GMPPA – Mannose-1-phosphate guanylyltransferase regulatory subunit alpha in Sus scrofa

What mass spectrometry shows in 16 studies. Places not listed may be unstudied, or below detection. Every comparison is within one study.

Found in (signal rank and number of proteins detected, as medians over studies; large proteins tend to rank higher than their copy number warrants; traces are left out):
pancreas; no. 910 of 6500 (2 studies, 780 to 1000)
stomach fundus; no. 570 of 2400 (1 study)
liver; no. 1100 of 5600 (1 study)
stomach pylorus; no. 830 of 3000 (1 study)
distal colon; no. 1000 of 3200 (1 study)
duodenum; no. 1100 of 3500 (1 study)
ileum; no. 1200 of 3300 (1 study)
proximal colon; no. 1400 of 3500 (1 study)
cecum; no. 1400 of 3500 (1 study)
IPEC-J2 cells; no. 1200 of 2000 (1 study)
lung; no. 2000 of 6100 (1 study)
oocytes; no. 1200 of 1700 (1 study)
pancreatic ductal organoids; no. 2800 of 8300 (1 study)
kidney; no. 1800 of 3300 (1 study)
lung; no. 2300 of 4600 (1 study)
heart left ventricle; no. 2000 of 3500 (1 study)
left atrium; no. 2700 of 5200 (1 study)
right atrium; no. 2800 of 5200 (1 study)
left ventricle; no. 2700 of 5000 (1 study)
right ventricle; no. 2800 of 5000 (1 study)
endometrium; no. 2900 of 5100 (1 study)
caudate nucleus; no. 3300 of 5100 (1 study)
longissimus dorsi muscle; no. 3500 of 5100 (1 study)

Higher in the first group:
Duchenne muscular dystrophy model (DMD exon 52 deletion) vs wild type, in skeletal muscle (tibialis cranialis) of 3.5-month-old pigs: 1.5-fold (n=3)